Proteins of small extracellular vesicles from human brain microvascular endothelial cells [1-206 of 2887]

Small extracellular vesicles were captured with chemical-affinity magnetic beads from the culture medium of untreated primary human brain microvascular endothelial cells. The cells had been kept for 24 hours in medium containing exosome-depleted fetal bovine serum before collection. The captured material was analysed by data-independent acquisition mass spectrometry.

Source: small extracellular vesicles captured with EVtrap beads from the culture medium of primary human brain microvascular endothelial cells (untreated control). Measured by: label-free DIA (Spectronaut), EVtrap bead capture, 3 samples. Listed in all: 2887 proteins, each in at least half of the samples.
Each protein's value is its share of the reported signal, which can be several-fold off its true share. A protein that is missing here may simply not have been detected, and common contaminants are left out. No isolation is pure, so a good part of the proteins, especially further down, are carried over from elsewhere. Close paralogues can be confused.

{"Rank": 1, "Symbol": "THBS1", "Accession": "P07996", "Share (ppm)": 230000, "Known location": "secreted and cell surface"}
{"Rank": 2, "Symbol": "CTGF", "Accession": "_LPSPDC[Carbamidomethyl]PFPR_.2", "Share (ppm)": 36000, "Known location": ""}
{"Rank": 3, "Symbol": "EEF1A1", "Accession": "P68104", "Share (ppm)": 26000, "Known location": "cytoplasm and nucleus"}
{"Rank": 4, "Symbol": "SERPINE1", "Accession": "P05121", "Share (ppm)": 23000, "Known location": "secreted"}
{"Rank": 5, "Symbol": "ANXA2", "Accession": "P07355", "Share (ppm)": 22000, "Known location": "secreted and extracellular space"}
{"Rank": 6, "Symbol": "FN1", "Accession": "P02751", "Share (ppm)": 21000, "Known location": "secreted and extracellular space"}
{"Rank": 7, "Symbol": "GSN", "Accession": "P06396", "Share (ppm)": 21000, "Known location": "cytoplasm and cytoskeleton"}
{"Rank": 8, "Symbol": "HSP90AB1", "Accession": "P08238", "Share (ppm)": 14000, "Known location": "cytoplasm and melanosome"}
{"Rank": 9, "Symbol": "CLU", "Accession": "P10909", "Share (ppm)": 14000, "Known location": "secreted and cytoplasm"}
{"Rank": 10, "Symbol": "MYH9", "Accession": "P35579", "Share (ppm)": 12000, "Known location": "cytoplasm and cytoskeleton"}
{"Rank": 11, "Symbol": "PKM", "Accession": "P14618", "Share (ppm)": 11000, "Known location": "cytoplasm and nucleus"}
{"Rank": 12, "Symbol": "GAPDH", "Accession": "P04406", "Share (ppm)": 11000, "Known location": "cytoplasm and cytosol"}
{"Rank": 13, "Symbol": "EEF2", "Accession": "P13639", "Share (ppm)": 10000, "Known location": "cytoplasm and nucleus"}
{"Rank": 14, "Symbol": "FLNB", "Accession": "O75369", "Share (ppm)": 8200, "Known location": "cytoplasm and cell cortex"}
{"Rank": 15, "Symbol": "IGFBP7", "Accession": "Q16270", "Share (ppm)": 8000, "Known location": "secreted"}
{"Rank": 16, "Symbol": "FLNA", "Accession": "P21333", "Share (ppm)": 7600, "Known location": "cytoplasm and cell cortex"}
{"Rank": 17, "Symbol": "MSN", "Accession": "P26038", "Share (ppm)": 7300, "Known location": "cell membrane and cytoplasm"}
{"Rank": 18, "Symbol": "HSPG2", "Accession": "P98160", "Share (ppm)": 7200, "Known location": "secreted and extracellular space"}
{"Rank": 19, "Symbol": "PRDX1", "Accession": "Q06830", "Share (ppm)": 7000, "Known location": "cytoplasm and melanosome"}
{"Rank": 20, "Symbol": "RDX", "Accession": "P35241", "Share (ppm)": 6500, "Known location": "cell membrane and cytoplasm"}
{"Rank": 21, "Symbol": "VIM", "Accession": "P08670", "Share (ppm)": 5900, "Known location": "cytoplasm and cytoskeleton"}
{"Rank": 22, "Symbol": "TUBA1A", "Accession": "Q71U36", "Share (ppm)": 5800, "Known location": "cytoplasm and cytoskeleton"}
{"Rank": 23, "Symbol": "ACTG1", "Accession": "P63261", "Share (ppm)": 5700, "Known location": "cytoplasm and cytoskeleton"}
{"Rank": 24, "Symbol": "TUBB4B", "Accession": "P68371", "Share (ppm)": 5700, "Known location": "cytoplasm and cytoskeleton"}
{"Rank": 25, "Symbol": "HSPA5", "Accession": "P11021", "Share (ppm)": 5700, "Known location": "endoplasmic reticulum and melanosome"}
{"Rank": 26, "Symbol": "MMP2", "Accession": "P08253", "Share (ppm)": 5600, "Known location": "secreted and extracellular space"}
{"Rank": 27, "Symbol": "TLN1", "Accession": "Q9Y490", "Share (ppm)": 5500, "Known location": "cell projection and ruffle membrane"}
{"Rank": 28, "Symbol": "HSPA8", "Accession": "P11142", "Share (ppm)": 5300, "Known location": "cytoplasm and melanosome"}
{"Rank": 29, "Symbol": "PDIA3", "Accession": "P30101", "Share (ppm)": 5000, "Known location": "endoplasmic reticulum and melanosome"}
{"Rank": 30, "Symbol": "PPIB", "Accession": "P23284", "Share (ppm)": 4800, "Known location": "virion and endoplasmic reticulum"}
{"Rank": 31, "Symbol": "IGFBP2", "Accession": "P18065", "Share (ppm)": 4700, "Known location": "secreted"}
{"Rank": 32, "Symbol": "IGFBP4", "Accession": "P22692", "Share (ppm)": 4700, "Known location": "secreted"}
{"Rank": 33, "Symbol": "HSP90AA1", "Accession": "P07900", "Share (ppm)": 4700, "Known location": "nucleus and cytoplasm"}
{"Rank": 34, "Symbol": "COL1A1", "Accession": "P02452", "Share (ppm)": 4600, "Known location": "secreted and extracellular space"}
{"Rank": 35, "Symbol": "PSAP", "Accession": "P07602", "Share (ppm)": 4400, "Known location": "lysosome and secreted"}
{"Rank": 36, "Symbol": "CFL1", "Accession": "P23528", "Share (ppm)": 4300, "Known location": "nucleus and cytoplasm"}
{"Rank": 37, "Symbol": "LMNA", "Accession": "P02545", "Share (ppm)": 4200, "Known location": "nucleus and nucleoplasm"}
{"Rank": 38, "Symbol": "ENO1", "Accession": "P06733", "Share (ppm)": 3400, "Known location": "cytoplasm and cell membrane"}
{"Rank": 39, "Symbol": "TKT", "Accession": "P29401", "Share (ppm)": 3400, "Known location": ""}
{"Rank": 40, "Symbol": "QSOX1", "Accession": "O00391", "Share (ppm)": 3200, "Known location": "Golgi and secreted"}
{"Rank": 41, "Symbol": "HSPA1A/HSPA1B", "Accession": "P0DMV8", "Share (ppm)": 3000, "Known location": "cytoplasm and nucleus"}
{"Rank": 42, "Symbol": "CLTC", "Accession": "Q00610", "Share (ppm)": 3000, "Known location": "cytoplasmic vesicle membrane and membrane"}
{"Rank": 43, "Symbol": "ANXA1", "Accession": "P04083", "Share (ppm)": 2900, "Known location": "nucleus and cytoplasm"}
{"Rank": 44, "Symbol": "S100A6", "Accession": "P06703", "Share (ppm)": 2900, "Known location": "nucleus and cytoplasm"}
{"Rank": 45, "Symbol": "NCL", "Accession": "P19338", "Share (ppm)": 2900, "Known location": "nucleus and nucleolus"}
{"Rank": 46, "Symbol": "PPIA", "Accession": "P62937", "Share (ppm)": 2800, "Known location": "cytoplasm and secreted"}
{"Rank": 47, "Symbol": "NPM1", "Accession": "P06748", "Share (ppm)": 2800, "Known location": "nucleus and nucleolus"}
{"Rank": 48, "Symbol": "PXDN", "Accession": "Q92626", "Share (ppm)": 2800, "Known location": "secreted and extracellular space"}
{"Rank": 49, "Symbol": "PLAT", "Accession": "P00750", "Share (ppm)": 2800, "Known location": "secreted and extracellular space"}
{"Rank": 50, "Symbol": "NME2", "Accession": "P22392", "Share (ppm)": 2800, "Known location": "cytoplasm and cell projection"}
{"Rank": 51, "Symbol": "SERPINF1", "Accession": "P36955", "Share (ppm)": 2700, "Known location": "secreted and melanosome"}
{"Rank": 52, "Symbol": "COL1A2", "Accession": "P08123", "Share (ppm)": 2400, "Known location": "secreted and extracellular space"}
{"Rank": 53, "Symbol": "AHNAK", "Accession": "Q09666", "Share (ppm)": 2400, "Known location": "nucleus"}
{"Rank": 54, "Symbol": "ATP5B", "Accession": "_VVDLLAPYAK_.2", "Share (ppm)": 2400, "Known location": ""}
{"Rank": 55, "Symbol": "CAP1", "Accession": "Q01518", "Share (ppm)": 2300, "Known location": "cell membrane"}
{"Rank": 56, "Symbol": "FSCN1", "Accession": "Q16658", "Share (ppm)": 2300, "Known location": "cytoplasm and cytosol"}
{"Rank": 57, "Symbol": "ATP5A1", "Accession": "_VLSIGDGIAR_.2", "Share (ppm)": 2200, "Known location": ""}
{"Rank": 58, "Symbol": "PLEC", "Accession": "Q15149", "Share (ppm)": 2200, "Known location": "cytoplasm and cytoskeleton"}
{"Rank": 59, "Symbol": "TIMP2", "Accession": "P16035", "Share (ppm)": 2200, "Known location": "secreted"}
{"Rank": 60, "Symbol": "HIST1H1C", "Accession": "_KASGPPVSELITK_.3", "Share (ppm)": 2100, "Known location": ""}
{"Rank": 61, "Symbol": "HSP90B1", "Accession": "P14625", "Share (ppm)": 2100, "Known location": "endoplasmic reticulum and sarcoplasmic reticulum lumen"}
{"Rank": 62, "Symbol": "ILF3", "Accession": "Q12906", "Share (ppm)": 2100, "Known location": "nucleus and nucleolus"}
{"Rank": 63, "Symbol": "TRAP1", "Accession": "Q12931", "Share (ppm)": 2000, "Known location": "mitochondrion"}
{"Rank": 64, "Symbol": "HMGB1", "Accession": "P09429", "Share (ppm)": 2000, "Known location": "nucleus and chromosome"}
{"Rank": 65, "Symbol": "STIP1", "Accession": "P31948", "Share (ppm)": 1900, "Known location": "cytoplasm and nucleus"}
{"Rank": 66, "Symbol": "HIST1H1B", "Accession": "_KATGPPVSELITK_.3", "Share (ppm)": 1900, "Known location": ""}
{"Rank": 67, "Symbol": "MYL6", "Accession": "P60660", "Share (ppm)": 1900, "Known location": ""}
{"Rank": 68, "Symbol": "LOXL2", "Accession": "Q9Y4K0", "Share (ppm)": 1900, "Known location": "secreted and extracellular space"}
{"Rank": 69, "Symbol": "DYNC1H1", "Accession": "Q14204", "Share (ppm)": 1900, "Known location": "cytoplasm and cytoskeleton"}
{"Rank": 70, "Symbol": "HNRNPA1", "Accession": "P09651", "Share (ppm)": 1900, "Known location": "nucleus and cytoplasm"}
{"Rank": 71, "Symbol": "LIMA1", "Accession": "Q9UHB6", "Share (ppm)": 1800, "Known location": "cytoplasm and cell junction"}
{"Rank": 72, "Symbol": "IQGAP1", "Accession": "P46940", "Share (ppm)": 1800, "Known location": "cell membrane and nucleus"}
{"Rank": 73, "Symbol": "HNRNPK", "Accession": "P61978", "Share (ppm)": 1800, "Known location": "cytoplasm and nucleus"}
{"Rank": 74, "Symbol": "SND1", "Accession": "Q7KZF4", "Share (ppm)": 1800, "Known location": "cytoplasm and nucleus"}
{"Rank": 75, "Symbol": "TGM2", "Accession": "P21980", "Share (ppm)": 1700, "Known location": "cytoplasm and cytosol"}
{"Rank": 76, "Symbol": "HSPB1", "Accession": "P04792", "Share (ppm)": 1700, "Known location": "cytoplasm and nucleus"}
{"Rank": 77, "Symbol": "APOE", "Accession": "P02649", "Share (ppm)": 1700, "Known location": "secreted and extracellular space"}
{"Rank": 78, "Symbol": "PDIA4", "Accession": "P13667", "Share (ppm)": 1700, "Known location": "endoplasmic reticulum and melanosome"}
{"Rank": 79, "Symbol": "ILF2", "Accession": "Q12905", "Share (ppm)": 1700, "Known location": "nucleus and nucleolus"}
{"Rank": 80, "Symbol": "EEF1G", "Accession": "P26641", "Share (ppm)": 1700, "Known location": ""}
{"Rank": 81, "Symbol": "SPOCK1", "Accession": "Q08629", "Share (ppm)": 1700, "Known location": "secreted and extracellular space"}
{"Rank": 82, "Symbol": "PLOD1", "Accession": "Q02809", "Share (ppm)": 1600, "Known location": "rough endoplasmic reticulum membrane"}
{"Rank": 83, "Symbol": "PA2G4", "Accession": "Q9UQ80", "Share (ppm)": 1600, "Known location": "cytoplasm and nucleus"}
{"Rank": 84, "Symbol": "UBAC2", "Accession": "Q8NBM4", "Share (ppm)": 1600, "Known location": "endoplasmic reticulum"}
{"Rank": 85, "Symbol": "HSPA9", "Accession": "P38646", "Share (ppm)": 1500, "Known location": "mitochondrion and nucleus"}
{"Rank": 86, "Symbol": "PDIA6", "Accession": "Q15084", "Share (ppm)": 1500, "Known location": "endoplasmic reticulum and cell membrane"}
{"Rank": 87, "Symbol": "HNRNPA2B1", "Accession": "P22626", "Share (ppm)": 1500, "Known location": "nucleus and nucleoplasm"}
{"Rank": 88, "Symbol": "TAGLN2", "Accession": "P37802", "Share (ppm)": 1500, "Known location": ""}
{"Rank": 89, "Symbol": "RAN", "Accession": "P62826", "Share (ppm)": 1400, "Known location": "nucleus and cytoplasm"}
{"Rank": 90, "Symbol": "UBA1", "Accession": "P22314", "Share (ppm)": 1400, "Known location": "cytoplasm and mitochondrion"}
{"Rank": 91, "Symbol": "VAT1", "Accession": "Q99536", "Share (ppm)": 1400, "Known location": "cytoplasm and mitochondrion"}
{"Rank": 92, "Symbol": "EFTUD2", "Accession": "Q15029", "Share (ppm)": 1400, "Known location": "nucleus"}
{"Rank": 93, "Symbol": "DDX39A", "Accession": "O00148", "Share (ppm)": 1300, "Known location": "nucleus and cytoplasm"}
{"Rank": 94, "Symbol": "CTSB", "Accession": "P07858", "Share (ppm)": 1300, "Known location": "lysosome and melanosome"}
{"Rank": 95, "Symbol": "APP", "Accession": "P05067", "Share (ppm)": 1300, "Known location": "cell membrane and membrane"}
{"Rank": 96, "Symbol": "RPS3", "Accession": "P23396", "Share (ppm)": 1300, "Known location": "cytoplasm and nucleus"}
{"Rank": 97, "Symbol": "RPL30", "Accession": "P62888", "Share (ppm)": 1300, "Known location": "cytoplasm"}
{"Rank": 98, "Symbol": "HTRA1", "Accession": "Q92743", "Share (ppm)": 1300, "Known location": "cell membrane and secreted"}
{"Rank": 99, "Symbol": "PLTP", "Accession": "P55058", "Share (ppm)": 1300, "Known location": "secreted and nucleus"}
{"Rank": 100, "Symbol": "HSPD1", "Accession": "P10809", "Share (ppm)": 1200, "Known location": "mitochondrion"}
{"Rank": 101, "Symbol": "EIF4A1", "Accession": "P60842", "Share (ppm)": 1200, "Known location": "cytoplasm and perinuclear region"}
{"Rank": 102, "Symbol": "MYL6B", "Accession": "P14649", "Share (ppm)": 1200, "Known location": ""}
{"Rank": 103, "Symbol": "RPLP0", "Accession": "P05388", "Share (ppm)": 1200, "Known location": "nucleus and cytoplasm"}
{"Rank": 104, "Symbol": "HNRNPR", "Accession": "O43390", "Share (ppm)": 1200, "Known location": "nucleus and microsome"}
{"Rank": 105, "Symbol": "CORO1C", "Accession": "Q9ULV4", "Share (ppm)": 1200, "Known location": "cell membrane and cell projection"}
{"Rank": 106, "Symbol": "TUFM", "Accession": "P49411", "Share (ppm)": 1200, "Known location": "mitochondrion"}
{"Rank": 107, "Symbol": "CLIC1", "Accession": "O00299", "Share (ppm)": 1200, "Known location": "nucleus and cytoplasm"}
{"Rank": 108, "Symbol": "VCL", "Accession": "P18206", "Share (ppm)": 1200, "Known location": "cell membrane and cell junction"}
{"Rank": 109, "Symbol": "ALDOA", "Accession": "P04075", "Share (ppm)": 1200, "Known location": "cytoplasm and myofibril"}
{"Rank": 110, "Symbol": "ACTR3", "Accession": "P61158", "Share (ppm)": 1100, "Known location": "cytoplasm and cytoskeleton"}
{"Rank": 111, "Symbol": "HSPE1", "Accession": "P61604", "Share (ppm)": 1100, "Known location": "mitochondrion"}
{"Rank": 112, "Symbol": "ACLY", "Accession": "P53396", "Share (ppm)": 1100, "Known location": "cytoplasm and cytosol"}
{"Rank": 113, "Symbol": "FLNC", "Accession": "Q14315", "Share (ppm)": 1100, "Known location": "cytoplasm and membrane"}
{"Rank": 114, "Symbol": "FBN1", "Accession": "P35555", "Share (ppm)": 1100, "Known location": "secreted and extracellular space"}
{"Rank": 115, "Symbol": "CAVIN1", "Accession": "Q6NZI2", "Share (ppm)": 1100, "Known location": "membrane and caveola"}
{"Rank": 116, "Symbol": "CCT3", "Accession": "P49368", "Share (ppm)": 1100, "Known location": "cytoplasm"}
{"Rank": 117, "Symbol": "G6PD", "Accession": "P11413", "Share (ppm)": 1000, "Known location": "cytoplasm and cytosol"}
{"Rank": 118, "Symbol": "PFKP", "Accession": "Q01813", "Share (ppm)": 1000, "Known location": "cytoplasm"}
{"Rank": 119, "Symbol": "EIF5A", "Accession": "P63241", "Share (ppm)": 1000, "Known location": "cytoplasm and nucleus"}
{"Rank": 120, "Symbol": "APMAP", "Accession": "Q9HDC9", "Share (ppm)": 1000, "Known location": "membrane"}
{"Rank": 121, "Symbol": "ARPC4", "Accession": "P59998", "Share (ppm)": 1000, "Known location": "cytoplasm and cytoskeleton"}
{"Rank": 122, "Symbol": "XPNPEP3", "Accession": "Q9NQH7", "Share (ppm)": 1000, "Known location": "mitochondrion and cytoplasm"}
{"Rank": 123, "Symbol": "XRCC6", "Accession": "P12956", "Share (ppm)": 1000, "Known location": "nucleus and chromosome"}
{"Rank": 124, "Symbol": "TARS", "Accession": "_NELSGALTGLTR_.2", "Share (ppm)": 990, "Known location": ""}
{"Rank": 125, "Symbol": "RPLP2", "Accession": "P05387", "Share (ppm)": 980, "Known location": ""}
{"Rank": 126, "Symbol": "RPN1", "Accession": "P04843", "Share (ppm)": 970, "Known location": "endoplasmic reticulum and melanosome"}
{"Rank": 127, "Symbol": "CTNNA1", "Accession": "P35221", "Share (ppm)": 970, "Known location": "cytoplasm and cytoskeleton"}
{"Rank": 128, "Symbol": "CCT8", "Accession": "P50990", "Share (ppm)": 970, "Known location": "cytoplasm and cytoskeleton"}
{"Rank": 129, "Symbol": "KPNB1", "Accession": "Q14974", "Share (ppm)": 970, "Known location": "cytoplasm and nucleus"}
{"Rank": 130, "Symbol": "GRN", "Accession": "P28799", "Share (ppm)": 970, "Known location": "secreted and lysosome"}
{"Rank": 131, "Symbol": "PTBP1", "Accession": "P26599", "Share (ppm)": 960, "Known location": "nucleus"}
{"Rank": 132, "Symbol": "DHX9", "Accession": "Q08211", "Share (ppm)": 960, "Known location": "nucleus and nucleoplasm"}
{"Rank": 133, "Symbol": "PRDX2", "Accession": "P32119", "Share (ppm)": 950, "Known location": "cytoplasm"}
{"Rank": 134, "Symbol": "RPSA", "Accession": "P08865", "Share (ppm)": 950, "Known location": "cell membrane and cytoplasm"}
{"Rank": 135, "Symbol": "ACTN1", "Accession": "P12814", "Share (ppm)": 950, "Known location": "cytoplasm and cytoskeleton"}
{"Rank": 136, "Symbol": "STMN1", "Accession": "P16949", "Share (ppm)": 940, "Known location": "cytoplasm and cytoskeleton"}
{"Rank": 137, "Symbol": "MYH14", "Accession": "Q7Z406", "Share (ppm)": 930, "Known location": ""}
{"Rank": 138, "Symbol": "HNRNPD", "Accession": "Q14103", "Share (ppm)": 910, "Known location": "nucleus and cytoplasm"}
{"Rank": 139, "Symbol": "GANAB", "Accession": "Q14697", "Share (ppm)": 870, "Known location": "endoplasmic reticulum and Golgi"}
{"Rank": 140, "Symbol": "HARS", "Accession": "_YDLTVPFAR_.2", "Share (ppm)": 870, "Known location": ""}
{"Rank": 141, "Symbol": "MYL12B/MYL12A", "Accession": "O14950", "Share (ppm)": 870, "Known location": ""}
{"Rank": 142, "Symbol": "DDX1", "Accession": "Q92499", "Share (ppm)": 870, "Known location": "nucleus and cytoplasm"}
{"Rank": 143, "Symbol": "HK1", "Accession": "P19367", "Share (ppm)": 860, "Known location": "mitochondrion and cytoplasm"}
{"Rank": 144, "Symbol": "TUBB3", "Accession": "Q13509", "Share (ppm)": 860, "Known location": "cytoplasm and cytoskeleton"}
{"Rank": 145, "Symbol": "TUBB6", "Accession": "Q9BUF5", "Share (ppm)": 860, "Known location": "cytoplasm and cytoskeleton"}
{"Rank": 146, "Symbol": "CFL2", "Accession": "Q9Y281", "Share (ppm)": 860, "Known location": "nucleus and cytoplasm"}
{"Rank": 147, "Symbol": "TGFBI", "Accession": "Q15582", "Share (ppm)": 860, "Known location": "secreted and extracellular space"}
{"Rank": 148, "Symbol": "DDX5", "Accession": "P17844", "Share (ppm)": 860, "Known location": "nucleus and nucleolus"}
{"Rank": 149, "Symbol": "RPS8", "Accession": "P62241", "Share (ppm)": 860, "Known location": "cytoplasm and membrane"}
{"Rank": 150, "Symbol": "NAMPT", "Accession": "P43490", "Share (ppm)": 850, "Known location": "nucleus and cytoplasm"}
{"Rank": 151, "Symbol": "EPRS", "Accession": "_SC[Carbamidomethyl]QFVAVR_.2", "Share (ppm)": 820, "Known location": ""}
{"Rank": 152, "Symbol": "CCT4", "Accession": "P50991", "Share (ppm)": 820, "Known location": "cytoplasm and melanosome"}
{"Rank": 153, "Symbol": "AMPD2", "Accession": "Q01433", "Share (ppm)": 820, "Known location": ""}
{"Rank": 154, "Symbol": "SERPINH1", "Accession": "P50454", "Share (ppm)": 810, "Known location": "endoplasmic reticulum"}
{"Rank": 155, "Symbol": "RACK1", "Accession": "P63244", "Share (ppm)": 810, "Known location": "cell membrane and cytoplasm"}
{"Rank": 156, "Symbol": "XRCC5", "Accession": "P13010", "Share (ppm)": 810, "Known location": "nucleus and nucleolus"}
{"Rank": 157, "Symbol": "SLC25A5", "Accession": "P05141", "Share (ppm)": 800, "Known location": "mitochondrion and membrane"}
{"Rank": 158, "Symbol": "HNRNPU", "Accession": "Q00839", "Share (ppm)": 790, "Known location": "nucleus and chromosome"}
{"Rank": 159, "Symbol": "CAPZB", "Accession": "P47756", "Share (ppm)": 780, "Known location": "cytoplasm and cytoskeleton"}
{"Rank": 160, "Symbol": "COL5A1", "Accession": "P20908", "Share (ppm)": 770, "Known location": "secreted and extracellular space"}
{"Rank": 161, "Symbol": "TPI1", "Accession": "P60174", "Share (ppm)": 760, "Known location": "cytoplasm"}
{"Rank": 162, "Symbol": "MVP", "Accession": "Q14764", "Share (ppm)": 760, "Known location": "cytoplasm and nucleus"}
{"Rank": 163, "Symbol": "CCT2", "Accession": "P78371", "Share (ppm)": 760, "Known location": "cytoplasm"}
{"Rank": 164, "Symbol": "RPL10A", "Accession": "P62906", "Share (ppm)": 760, "Known location": "cytoplasm"}
{"Rank": 165, "Symbol": "DPYSL2", "Accession": "Q16555", "Share (ppm)": 760, "Known location": "cytoplasm and cytosol"}
{"Rank": 166, "Symbol": "LRRC59", "Accession": "Q96AG4", "Share (ppm)": 750, "Known location": "microsome membrane and endoplasmic reticulum"}
{"Rank": 167, "Symbol": "PHB2", "Accession": "Q99623", "Share (ppm)": 750, "Known location": "mitochondrion and cytoplasm"}
{"Rank": 168, "Symbol": "RAC1", "Accession": "P63000", "Share (ppm)": 750, "Known location": "cell membrane and melanosome"}
{"Rank": 169, "Symbol": "RPS3A", "Accession": "P61247", "Share (ppm)": 740, "Known location": "cytoplasm and nucleus"}
{"Rank": 170, "Symbol": "PHB", "Accession": "_FDAGELITQR_.2", "Share (ppm)": 740, "Known location": ""}
{"Rank": 171, "Symbol": "ACTBL2", "Accession": "Q562R1", "Share (ppm)": 730, "Known location": "cytoplasm and cytoskeleton"}
{"Rank": 172, "Symbol": "FASN", "Accession": "P49327", "Share (ppm)": 720, "Known location": "cytoplasm and melanosome"}
{"Rank": 173, "Symbol": "RPL12", "Accession": "P30050", "Share (ppm)": 720, "Known location": "cytoplasm"}
{"Rank": 174, "Symbol": "RSU1", "Accession": "Q15404", "Share (ppm)": 710, "Known location": ""}
{"Rank": 175, "Symbol": "ARPC2", "Accession": "O15144", "Share (ppm)": 700, "Known location": "cytoplasm and cytoskeleton"}
{"Rank": 176, "Symbol": "GLG1", "Accession": "Q92896", "Share (ppm)": 690, "Known location": "Golgi and cytoplasm"}
{"Rank": 177, "Symbol": "NARS", "Accession": "_IGALEGYR_.2", "Share (ppm)": 690, "Known location": ""}
{"Rank": 178, "Symbol": "POLR3B", "Accession": "Q9NW08", "Share (ppm)": 690, "Known location": "nucleus and cytoplasm"}
{"Rank": 179, "Symbol": "MTHFD1", "Accession": "P11586", "Share (ppm)": 680, "Known location": "cytoplasm"}
{"Rank": 180, "Symbol": "RPL22", "Accession": "P35268", "Share (ppm)": 680, "Known location": "cytoplasm"}
{"Rank": 181, "Symbol": "RHOC", "Accession": "P08134", "Share (ppm)": 680, "Known location": "cell membrane and cleavage furrow"}
{"Rank": 182, "Symbol": "HNRNPM", "Accession": "P52272", "Share (ppm)": 670, "Known location": "nucleus and nucleolus"}
{"Rank": 183, "Symbol": "RPLP1", "Accession": "P05386", "Share (ppm)": 670, "Known location": ""}
{"Rank": 184, "Symbol": "CKAP4", "Accession": "Q07065", "Share (ppm)": 660, "Known location": "endoplasmic reticulum and cell membrane"}
{"Rank": 185, "Symbol": "EIF2S3", "Accession": "P41091", "Share (ppm)": 660, "Known location": "cytoplasm and cytosol"}
{"Rank": 186, "Symbol": "RARS", "Accession": "_STIIGESISR_.2", "Share (ppm)": 660, "Known location": ""}
{"Rank": 187, "Symbol": "ANPEP", "Accession": "P15144", "Share (ppm)": 660, "Known location": "cell membrane"}
{"Rank": 188, "Symbol": "CCT6A", "Accession": "P40227", "Share (ppm)": 650, "Known location": "cytoplasm"}
{"Rank": 189, "Symbol": "CCT5", "Accession": "P48643", "Share (ppm)": 650, "Known location": "cytoplasm and cytoskeleton"}
{"Rank": 190, "Symbol": "TCP1", "Accession": "P17987", "Share (ppm)": 650, "Known location": "cytoplasm and cytosol"}
{"Rank": 191, "Symbol": "TUBA4A", "Accession": "P68366", "Share (ppm)": 640, "Known location": "cytoplasm and cytoskeleton"}
{"Rank": 192, "Symbol": "PSMD8", "Accession": "P48556", "Share (ppm)": 630, "Known location": ""}
{"Rank": 193, "Symbol": "EEF1D", "Accession": "P29692", "Share (ppm)": 630, "Known location": "nucleus"}
{"Rank": 194, "Symbol": "HNRNPDL", "Accession": "O14979", "Share (ppm)": 630, "Known location": "nucleus and cytoplasm"}
{"Rank": 195, "Symbol": "SPTBN1", "Accession": "Q01082", "Share (ppm)": 630, "Known location": "cytoplasm and cytoskeleton"}
{"Rank": 196, "Symbol": "PABPC1", "Accession": "P11940", "Share (ppm)": 620, "Known location": "cytoplasm and stress granule"}
{"Rank": 197, "Symbol": "VCP", "Accession": "P55072", "Share (ppm)": 620, "Known location": "cytoplasm and cytosol"}
{"Rank": 198, "Symbol": "HNRNPC", "Accession": "P07910", "Share (ppm)": 620, "Known location": "nucleus"}
{"Rank": 199, "Symbol": "SEC23A", "Accession": "Q15436", "Share (ppm)": 620, "Known location": "cytoplasmic vesicle and copii-coated vesicle membrane"}
{"Rank": 200, "Symbol": "WARS", "Accession": "_ALIEVLQPLIAEHQAR_.3", "Share (ppm)": 610, "Known location": ""}
{"Rank": 201, "Symbol": "CSE1L", "Accession": "P55060", "Share (ppm)": 610, "Known location": "cytoplasm and nucleus"}
{"Rank": 202, "Symbol": "PGD", "Accession": "P52209", "Share (ppm)": 600, "Known location": "cytoplasm"}
{"Rank": 203, "Symbol": "IARS", "Accession": "_LYLINSPVVR_.2", "Share (ppm)": 600, "Known location": ""}
{"Rank": 204, "Symbol": "PDCD6IP", "Accession": "Q8WUM4", "Share (ppm)": 590, "Known location": "cytoplasm and cytosol"}
{"Rank": 205, "Symbol": "CCT7", "Accession": "Q99832", "Share (ppm)": 580, "Known location": "cytoplasm"}
{"Rank": 206, "Symbol": "DENND4B", "Accession": "O75064", "Share (ppm)": 570, "Known location": "Golgi"}

Thrombospondin-1 stands out at the top, followed by secreted matrix and signalling proteins such as CTGF, plasminogen activator inhibitor 1, fibronectin, IGFBP7 and MMP2, which suggests that abundant soluble proteins from the medium are co-captured with the vesicles. Classic vesicle cargo such as annexins, HSP90, moesin, radixin and clathrin is also near the top.